## ANXA1 (Annexin A1) in Homo sapiens (entries 1 to 267 of 1602)

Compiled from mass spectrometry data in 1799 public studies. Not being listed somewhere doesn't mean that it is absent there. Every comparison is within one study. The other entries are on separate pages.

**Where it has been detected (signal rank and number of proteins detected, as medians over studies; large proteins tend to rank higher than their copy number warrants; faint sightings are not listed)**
SQ20B cells	#3 of 3200 (1 study)
placenta barrier model	#5 of 7000 (1 study)
OV81.2 cells	#6 of 7200 (1 study)
skin-derived mast cells	#5 of 4100 (1 study)
esophageal epithelium	#4 of 2500 (1 study)
OV231 cells	#8 of 7200 (1 study)
buccal epithelial cells	#2 of 440 (1 study)
peripheral blood AML blasts	#8 of 5500 (1 study)
peripheral blood leukemia cells	#9 of 5600 (3 studies, 8 to 10)
esophagus	#6 of 2800 (6 studies, 5 to 31)
AML blasts	#10 of 5800 (2 studies)
leukemic stem/progenitor cells	#13 of 7800 (1 study)
urothelial cells (Homo sapiens with BK polyomavirus)	#14 of 7500 (1 study)
upper respiratory tract swabs (Homo sapiens with Severe acute respiratory syndrome coronavirus 2)	#6 of 1200 (1 study)
memory T cells	#13 of 5500 (1 study)
vagina (microbial community with Homo sapiens)	#4 of 520 (1 study)
bronchial epithelial cells (Homo sapiens with Severe acute respiratory syndrome-related coronavirus)	#13 of 5400 (1 study)
bronchial epithelial cells (Homo sapiens with Severe acute respiratory syndrome coronavirus 2)	#13 of 5400 (1 study)
adipose tissue mast cells	#10 of 3000 (1 study)
urothelial cells	#16 of 7500 (1 study)
skin mast cells	#10 of 2900 (1 study)
U-87 MG cells	#14 of 5200 (4 studies, 7 to 79)
peripheral blood leukocytes	#13 of 4100 (1 study)
SCC61 cells	#12 of 3300 (1 study)
A549-ACE2 cells (Homo sapiens with Severe acute respiratory syndrome-related coronavirus)	#17 of 5700 (1 study)
ReN-derived astrocytes	#11 of 2300 (1 study)
anterior lens capsule	#17 of 5500 (1 study)
U251 cells	#17 of 5400 (3 studies, 12 to 42)
OECM-1 cells	#19 of 6700 (1 study)
limbal epithelial stem cells	#15 of 4100 (1 study)
bronchial epithelial cells	#15 of 3700 (3 studies, 3 to 46)
1321N1 cells	#26 of 11000 (1 study)
lung microvascular endothelial cells	#17 of 4600 (1 study)
MD55A3 cells	#23 of 7700 (1 study)
dermal lymphatic endothelial cells	#18 of 4600 (1 study)
lymph node	#12 of 2000 (1 study)
CD4+CCR6+ T cells	#19 of 5000 (1 study)
mobilized peripheral blood CD34+ cells	#25 of 8300 (1 study)
skin fibroblasts	#18 of 3900 (10 studies, middle half 14 to 45)
HaCaT cells (Homo sapiens with Human alphaherpesvirus 1)	#22 of 5800 (1 study)
olfactory neuroepithelial cells	#16 of 2900 (1 study)
craniopharyngioma	#18 of 3600 (1 study)
monocytes (Homo sapiens with Zika virus)	#16 of 2800 (1 study)
Ishikawa cells	#22 of 5400 (2 studies, 14 to 30)
bone marrow leukemic blasts	#14 of 2200 (1 study)
A549-hACE2 cells	#25 of 6700 (1 study)
gingival fibroblasts (Homo sapiens with Human alphaherpesvirus 1)	#22 of 5200 (1 study)
pericytes (Homo sapiens with Human immunodeficiency virus 1 with Severe acute respiratory syndrome coronavirus 2)	#25 of 6500 (1 study)
dental pulp stem cells	#21 of 4400 (1 study)
A375R cells	#24 of 5600 (1 study)
uterine fluid	#16 of 2400 (1 study)
ocular surface	#13 of 1600 (1 study)
liver sinusoidal endothelial cells	#27 of 6800 (1 study)
SK-HEP-1 cells	#20 of 3600 (1 study)
A1847 cells	#22 of 4400 (1 study)
pericytes (Homo sapiens with Severe acute respiratory syndrome coronavirus 2)	#27 of 6500 (1 study)
HCC827 cells	#22 of 4500 (2 studies, 15 to 30)
A549-hACE2 cells (Homo sapiens with Severe acute respiratory syndrome coronavirus 2)	#28 of 6700 (1 study)
A549 cells (Homo sapiens with Influenza B virus)	#25 of 5300 (1 study)
HFF-1 cells (Homo sapiens with Monkeypox virus)	#19 of 3000 (1 study)
skin organoid epidermis	#29 of 7100 (1 study)
HMEC-1 cells	#20 of 3300 (1 study)
ABC-1 cells	#20 of 3300 (1 study)
nasal epithelium ALI culture (Homo sapiens with Severe acute respiratory syndrome coronavirus 2)	#23 of 4300 (1 study)
nasal epithelium ALI culture	#23 of 4300 (1 study)
iPSC-derived endothelial cells	#29 of 6700 (1 study)
Hs68 cells	#12 of 1200 (1 study)
epithelial cells	#19 of 2900 (1 study)
iPSC-derived myoblasts	#27 of 5700 (1 study)
brown adipocytes	#20 of 3100 (1 study)
cholangiocytes	#32 of 7500 (1 study)
cervix	#8 of 460 (1 study)
H4 cells	#27 of 5100 (1 study)
MDA-MB-435 cells	#17 of 2000 (1 study)
MIA PaCa-2 cells	#27 of 5100 (13 studies, middle half 22 to 32)
glioma stem cells	#32 of 7000 (3 studies, 13 to 210)
foreskin fibroblasts	#21 of 3000 (3 studies, 9 to 68)
hCMEC/D3 cells	#28 of 5500 (2 studies, 23 to 34)
SNU-387 cells	#31 of 6300 (2 studies, 19 to 43)
mature monocyte-derived dendritic cells (Homo sapiens with human herpesvirus 1)	#24 of 3800 (1 study)
organotypic epidermis	#32 of 6700 (1 study)
NCI-H1975 cells	#29 of 5500 (2 studies, 25 to 33)
meibomian gland carcinoma cells	#24 of 3800 (1 study)
A549 cells	#31 of 6200 (33 studies, middle half 19 to 53)
MDA-MB-436 cells	#16 of 1600 (1 study)
lung adenocarcinoma cells	#30 of 5600 (3 studies, 17 to 110)
A375 cells	#30 of 5600 (16 studies, middle half 24 to 38)
gingival crevicular fluid	#12 of 880 (1 study)
EGI-1 cells	#31 of 5800 (1 study)
MFM223 and MDA-MB-231 cells	#34 of 6900 (1 study)
HFF-1 cells	#28 of 4700 (4 studies, 9 to 39)
air-liquid interface bronchial epithelial cultures (Homo sapiens with Rhinovirus C)	#18 of 1900 (1 study)
SW48 cells	#24 of 3400 (1 study)
hTERT-BJ-5ta fibroblasts	#20 of 2300 (1 study)
cancer-associated fibroblasts	#34 of 6700 (2 studies, 23 to 45)
A549 cells (Homo sapiens with Severe acute respiratory syndrome coronavirus 2)	#26 of 4100 (4 studies, 8 to 86)
monocytes	#22 of 2900 (4 studies, 18 to 26)
neuroblastoma cells	#12 of 800 (1 study)
hepatic stellate cells	#34 of 6400 (1 study)
blood neutrophils	#25 of 3500 (10 studies, middle half 22 to 34)
UMRC-2 cells	#21 of 2400 (1 study)
dermal fibroblasts	#32 of 5300 (10 studies, middle half 18 to 56)
HUVEC	#34 of 6000 (7 studies, 22 to 150)
saliva (microbial community with Homo sapiens)	#16 of 1200 (2 studies, 8 to 23)
A549 cells (Homo sapiens with Influenza A virus)	#37 of 7100 (4 studies, 25 to 59)
cytotrophoblast progenitor cells	#24 of 2900 (1 study)
mesenchymal stem cells	#31 of 4800 (4 studies, 20 to 84)
A-498 cells	#33 of 5300 (2 studies, 18 to 48)
pancreatic cancer cell lines	#27 of 3500 (1 study)
amnion	#21 of 2100 (1 study)
coronary artery smooth muscle cells	#28 of 3600 (2 studies, 26 to 29)
placental villi (Homo sapiens with Zika virus)	#26 of 3200 (1 study)
SK-MEL-147 cells	#41 of 8000 (1 study)
thyroid gland	#29 of 4000 (3 studies, 17 to 59)
HPAF-II cells	#24 of 2700 (3 studies, 21 to 35)
SCaBER cells	#34 of 5400 (1 study)
CD3+ T cells	#26 of 3100 (1 study)
HBEC3-KT cells	#32 of 4600 (1 study)
BJ-5ta cells	#38 of 6400 (1 study)
astrocytes	#30 of 4000 (3 studies, 27 to 120)
H226 cells	#27 of 3100 (1 study)
dental plaque (microbial community with Homo sapiens)	#24 of 2500 (1 study)
GAMG cells	#40 of 7000 (2 studies, 32 to 49)
honeycomb cyst airway	#29 of 3500 (1 study)
A431/CCKBR cells	#29 of 3500 (1 study)
placental villi	#28 of 3200 (1 study)
synovial fibroblasts	#23 of 2200 (3 studies, 11 to 29)
hTERT RPE-1 cells	#42 of 7100 (3 studies, 29 to 64)
NIH:OVCAR-3 cells	#35 of 4900 (1 study)
neutrophils	#27 of 2900 (5 studies, 11 to 35)
choroid plexus organoids	#40 of 6300 (1 study)
decidua	#22 of 1900 (1 study)
pericytes	#41 of 6500 (1 study)
SKOV3-IP1 cells	#41 of 6300 (1 study)
infrarenal aorta	#25 of 2300 (1 study)
cartilage chondrocytes	#29 of 3100 (1 study)
EBC-1 cells	#37 of 5000 (2 studies, 29 to 45)
gingival crevicular fluid (Homo sapiens with microbial community)	#26 of 2500 (1 study)
OE33 cells	#36 of 4600 (2 studies, 21 to 50)
visceral adipose tissue	#25 of 2300 (3 studies, 17 to 47)
OE19 cells	#30 of 3200 (1 study)
HLE-B3 cells	#36 of 4600 (1 study)
conventional CD4+ T cells	#29 of 3000 (1 study)
MDA-MB-231-LM2 cells	#40 of 5600 (1 study)
luminal progenitor cells	#41 of 5800 (1 study)
Hs 766T cells	#26 of 2400 (2 studies, 26 to 27)
vertebra	#41 of 5700 (1 study)
head and neck squamous cell carcinoma tumor	#52 of 9200 (1 study)
BxPC-3 cells	#29 of 2800 (4 studies, 28 to 37)
SK-OV-3 cells	#32 of 3400 (6 studies, 7 to 76)
endothelial colony forming cells	#50 of 8300 (1 study)
LPS141 cells	#45 of 6600 (1 study)
umbilical vein endothelial cells	#36 of 4100 (6 studies, 19 to 92)
low-grade serous ovarian carcinoma cell lines	#41 of 5500 (1 study)
HGEK-16 gingival keratinocytes (Homo sapiens with Aggregatibacter actinomycetemcomitans)	#32 of 3300 (1 study)
bone marrow stromal cells	#30 of 2800 (2 studies, 13 to 46)
pelvis	#41 of 5400 (1 study)
naive T cells	#41 of 5400 (1 study)
myoblasts (Homo sapiens with Zika virus)	#32 of 3300 (1 study)
JSQ-3 cells	#32 of 3300 (1 study)
low-density neutrophils	#32 of 3200 (1 study)
trophectoderm stem cells	#31 of 3000 (1 study)
aortic smooth muscle cells	#41 of 5300 (1 study)
fibroblasts (Homo sapiens with Human betaherpesvirus 5)	#47 of 6900 (1 study)
glioblastoma tumor	#32 of 3100 (1 study)
OVCAR-3 cells	#49 of 7300 (3 studies, 42 to 350)
gingiva	#22 of 1400 (1 study)
CD8+ T cell clones	#31 of 2800 (1 study)
cardiac fibroblasts	#33 of 3200 (2 studies, 30 to 36)
bone marrow mesenchymal stem cells	#37 of 4000 (3 studies, 21 to 110)
prostate cancer organoids	#50 of 7100 (1 study)
SaOS-2 cells	#44 of 5400 (2 studies, 8 to 80)
colon cancer cells	#47 of 6100 (1 study)
vestibular schwannoma	#14 of 530 (1 study)
keratinocytes	#39 of 4100 (6 studies, 18 to 240)
A549 cells (Homo sapiens with Simian adenovirus Y25 with Severe acute respiratory syndrome coronavirus 2)	#49 of 6400 (1 study)
N/TERT keratinocytes	#42 of 4700 (1 study)
NCI-H2030 cells	#46 of 5600 (2 studies, 42 to 50)
ovarian clear cell carcinoma cells	#48 of 6100 (1 study)
tumor-associated macrophages	#42 of 4700 (2 studies, 27 to 58)
HGEK-16 gingival keratinocytes (Homo sapiens with Aggregatibacter aphrophilus with Aggregatibacter actinomycetemcomitans)	#36 of 3300 (1 study)
HaCaT cells	#30 of 2300 (10 studies, middle half 22 to 34)
KGN cells	#40 of 4100 (3 studies, 37 to 45)
brain microvascular endothelial cells	#44 of 4900 (5 studies, 29 to 52)
HFF-1 cells (Homo sapiens with Human betaherpesvirus 5)	#45 of 5100 (1 study)
HT-1080 cells	#45 of 5000 (5 studies, 21 to 140)
CD34+ hematopoietic stem/progenitor cells	#53 of 7000 (1 study)
PSN1 cells	#60 of 8900 (1 study)
peripheral blood mononuclear cells	#49 of 5900 (5 studies, 35 to 1700)
small airway	#33 of 2600 (1 study)
mature monocyte-derived dendritic cells (Homo sapiens with human herpesvirus 2)	#40 of 3800 (1 study)
glioblastoma	#37 of 3200 (7 studies, 19 to 74)
Calu-3 cells (Homo sapiens with Severe acute respiratory syndrome coronavirus 2)	#56 of 7400 (4 studies, 34 to 200)
cancer cell lines	#53 of 6600 (1 study)
pancreatic stellate cells	#34 of 2600 (2 studies, 20 to 47)
RPE1 cells	#36 of 3000 (6 studies, 17 to 90)
RD cells	#58 of 7700 (2 studies, 56 to 61)
valve interstitial cells	#58 of 7600 (1 study)
H441 cells	#58 of 7600 (3 studies, 34 to 66)
OVCAR-8 cells	#52 of 6000 (3 studies, 41 to 120)
KG-1a cells	#52 of 6000 (1 study)
LM3 cells	#49 of 5300 (1 study)
leukocytes	#20 of 880 (1 study)
osteoblasts	#57 of 7100 (1 study)
HCT116 cells	#49 of 5100 (34 studies, middle half 33 to 74)
subcutaneous adipose tissue	#38 of 3100 (4 studies, 11 to 72)
HGEK-16 gingival keratinocytes (Homo sapiens with Aggregatibacter aphrophilus)	#40 of 3300 (1 study)
HPDE cells	#35 of 2500 (1 study)
endometrial stromal cells	#25 of 1300 (1 study)
DKFZ-BT40 cells	#53 of 5600 (1 study)
white blood cells	#32 of 2100 (2 studies, 13 to 52)
3D bone model	#41 of 3300 (1 study)
pancreatic tumor epithelium	#40 of 3200 (1 study)
ovarian tumor	#61 of 7300 (3 studies, 60 to 130)
PL45 cells	#36 of 2500 (1 study)
oral squamous cell carcinoma	#49 of 4600 (1 study)
AC16 cells (Homo sapiens with Severe acute respiratory syndrome coronavirus 2)	#48 of 4400 (1 study)
melanoma tumor	#38 of 2700 (1 study)
microglia	#62 of 7200 (1 study)
ECRF24 cells	#42 of 3300 (1 study)
bone marrow mesenchymal progenitor cells	#43 of 3500 (1 study)
hepatocyte-like cells	#42 of 3300 (1 study)
MSTO-211H spheroids	#14 of 360 (1 study)
HGEK-16 gingival keratinocytes	#41 of 3100 (1 study)
chorionic villi	#25 of 1100 (2 studies, 15 to 35)
NCI-H1650 cells	#43 of 3300 (1 study)
KURAMOCHI cells	#53 of 5100 (1 study)
HCCLM3 cells	#57 of 5800 (1 study)
WI-38 cells	#38 of 2500 (1 study)
mature monocyte-derived dendritic cells	#47 of 3800 (1 study)
CD8+ T cells	#35 of 2100 (5 studies, 8 to 380)
pancreatic ductal adenocarcinoma cells	#29 of 1400 (1 study)
epiretinal membrane	#26 of 1200 (1 study)
HCA2 fibroblasts	#34 of 2000 (1 study)
myoblasts	#40 of 2700 (2 studies, 34 to 46)
thoracic aorta	#64 of 6800 (1 study)
coronary artery endothelial cells	#48 of 3900 (4 studies, 31 to 110)
HPNE cells	#40 of 2600 (2 studies, 37 to 43)
BT40 cells	#54 of 4600 (1 study)
bone marrow mesenchymal stromal cells	#56 of 4800 (2 studies, 18 to 93)
monocyte-derived dendritic cells	#37 of 2100 (1 study)
fibroblasts	#61 of 5700 (6 studies, 16 to 240)
epidermal keratinocytes	#44 of 2900 (3 studies, 30 to 170)
WM239A cells	#69 of 7200 (1 study)
monocyte-derived macrophages	#48 of 3400 (11 studies, middle half 44 to 67)
SK-MEL-28 cells	#68 of 7000 (2 studies, 46 to 91)
OKF6/TERT1 cells	#53 of 4100 (1 study)
DAOY cells	#64 of 5900 (2 studies, 30 to 97)
alveolar type 2 epithelial cells	#42 of 2600 (1 study)
oral squamous cell carcinoma tissue	#34 of 1700 (1 study)
UM-UC-3 cells	#54 of 4100 (2 studies, 48 to 60)
trophoblast stem cells	#61 of 5200 (2 studies, 51 to 71)
NCI-H1568 cells	#72 of 7200 (1 study)
metastatic tumor	#39 of 2100 (1 study)
HFFF2 cells	#70 of 6700 (1 study)
tear fluid	#40 of 2100 (8 studies, middle half 20 to 52)
HSMM-C3 cells	#56 of 4100 (1 study)
RPTEC/TERT1 cells	#50 of 3300 (2 studies, 49 to 52)
HPAC cells	#43 of 2400 (3 studies, 34 to 100)
Panc 10.05 cells	#65 of 5500 (1 study)
astrocytes (Homo sapiens with Severe acute respiratory syndrome coronavirus 2)	#66 of 5600 (1 study)
pleura	#66 of 5500 (1 study)
monocyte-derived mature dendritic cells (Homo sapiens with Human alphaherpesvirus 2)	#56 of 3900 (1 study)
H1688 cells	#42 of 2200 (1 study)
bronchoalveolar lavage fluid	#39 of 1800 (5 studies, 38 to 90)
mammary epithelial and breast cancer cell lines	#60 of 4300 (1 study)
Capan-2 cells	#45 of 2400 (3 studies, 34 to 54)